# Human cerebrospinal fluid spiked with 0.01% whole blood versus unspiked fluid

Cerebrospinal fluid from four individuals was spiked with 0.01% whole blood and compared with the same fluid without added blood. This models low-level blood contamination from lumbar puncture, which can distort measurements of proteins that are abundant in red cells, such as alpha-synuclein.

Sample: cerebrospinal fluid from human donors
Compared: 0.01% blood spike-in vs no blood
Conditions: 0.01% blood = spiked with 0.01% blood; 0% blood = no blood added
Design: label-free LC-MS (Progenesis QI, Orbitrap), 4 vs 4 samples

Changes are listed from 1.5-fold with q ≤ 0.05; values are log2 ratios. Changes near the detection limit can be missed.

Of 436 proteins tested, 11 were higher and none lower in “0.01% blood” than in “0% blood”.

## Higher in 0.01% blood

| gene name | protein name | log2 ratio | consistent replicates |
| --- | --- | --- | --- |
| HBB | Hemoglobin subunit beta | +3.2 | 4/4 |
| SLC4A1 | Band 3 anion transport protein | +2.9 | 4/4 |
| CA1 | Carbonic anhydrase 1 | +2.8 | 4/4 |
| HBA1 | Hemoglobin subunit alpha | +2.7 | 4/4 |
| PRDX2 | Peroxiredoxin-2 | +2.6 | 4/4 |
| GSTO1 | Glutathione S-transferase omega-1 | +1.6 | 4/4 |
| CA2 | Carbonic anhydrase 2 | +1.5 | 4/4 |
| HBD | Hemoglobin subunit delta | +1.4 | 4/4 |
| SPTA1 | Spectrin alpha chain, erythrocytic 1 | +1.2 | 4/4 |
| CAT | Catalase | +1.2 | 4/4 |
| BLVRB | Flavin reductase (NADPH) | +1.1 | 4/4 |

The proteins that rise are red-cell components: hemoglobin alpha, beta and delta chains, band 3, erythrocytic spectrin, carbonic anhydrases 1 and 2, peroxiredoxin-2, catalase, flavin reductase and glutathione S-transferase omega-1. Hemoglobin beta shows the largest increase, in line with its use as the standard marker of blood in cerebrospinal fluid.